PP_0985 Cold-shock domain family protein in Pseudomonas putida

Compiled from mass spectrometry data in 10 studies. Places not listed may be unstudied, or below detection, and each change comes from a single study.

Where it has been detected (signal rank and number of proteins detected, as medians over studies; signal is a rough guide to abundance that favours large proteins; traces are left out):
cultured cells [rank 180 of 1900 (10 studies, middle half 130 to 220)]

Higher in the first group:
fleQ deletion vs parent strain — engineered Pseudomonas putida KT2440 strain 2162 cells — 1.9× (n=4)
gacA deletion vs parent strain — engineered Pseudomonas putida KT2440 strain 2162 cells — 3.3× (n=4)
CRISPRi of PP_0812, PP_4189 vs control strain — Pseudomonas putida KT2440 isoprenol-producing CRISPRi strains — 2.1× (n=3)

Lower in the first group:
isoprenol vs no isoprenol — Pseudomonas putida KT2440 strain HGL0638 cultured in M9 glucose medium — 1.8× (n=3)
glucose with acetate vs glucose alone — Pseudomonas putida KT2440 wild-type strain cultures — 3.2× (n=3)
acetate-evolved clone vs parental strain, both grown in 100 mM acetate — genome-reduced Pseudomonas putida KT2440 SEM1.4 cells grown on acetate minimal medium — 2× (n=4)
gacA E197K and fabB L77P double mutant vs parental strain, both grown in 100 mM acetate — genome-reduced Pseudomonas putida KT2440 SEM1.4 cells grown on acetate minimal medium — 2.3× (n=4)